== npp-20 (Protein SEC13 homolog) in Caenorhabditis elegans ==

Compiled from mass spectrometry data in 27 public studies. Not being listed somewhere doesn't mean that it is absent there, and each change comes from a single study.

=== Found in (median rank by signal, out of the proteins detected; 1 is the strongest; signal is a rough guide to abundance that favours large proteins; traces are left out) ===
• young adult	rank 1100 of 5200 (2 studies)
• whole animal	rank 1200 of 4700 (4 studies, 1000 to 1200)
• larva	rank 1100 of 3300 (1 study)
• dauer larva	rank 1100 of 3100 (1 study)
• embryo	rank 870 of 1900 (1 study)
• L4 larva	rank 1600 of 6000 (1 study)
• whole body	rank 1500 of 5100 (7 studies, 1100 to 2100)
• gonad	rank 1100 of 2500 (1 study)
• whole organism	rank 1500 of 4100 (6 studies, 1000 to 2000)
• gravid adult	rank 1400 of 3400 (1 study)
• adult worm	rank 1300 of 2100 (1 study)
• intestine	rank 1400 of 2100 (1 study)

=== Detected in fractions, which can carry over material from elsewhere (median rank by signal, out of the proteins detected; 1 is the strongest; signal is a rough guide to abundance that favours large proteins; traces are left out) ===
• whole-animal lysate, insoluble fraction	rank 580 of 2700 (1 study)
• whole-animal lysate, soluble fraction	rank 1000 of 4000 (1 study)
• whole animal, insoluble fraction	rank 1100 of 3900 (1 study)

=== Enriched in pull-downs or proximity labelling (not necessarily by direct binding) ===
• UFD-3 TurboID pull-down vs no TurboID control, in streptavidin pull-downs from Caenorhabditis elegans worms: 13× (n=3)
• TurboID::NPP-14 pull-down vs TurboID::PIE-1 3'UTR control, in TurboID proximity-labelling pull-downs from adult Caenorhabditis elegans: 25× (n=3)

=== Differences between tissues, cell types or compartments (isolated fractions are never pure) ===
• gonad vs intestine, single-worm tissue, in Caenorhabditis elegans: 2.1× higher (n=6)
• gonad vs intestine, tissue pooled from five worms, in Caenorhabditis elegans: 1.7× higher (n=4)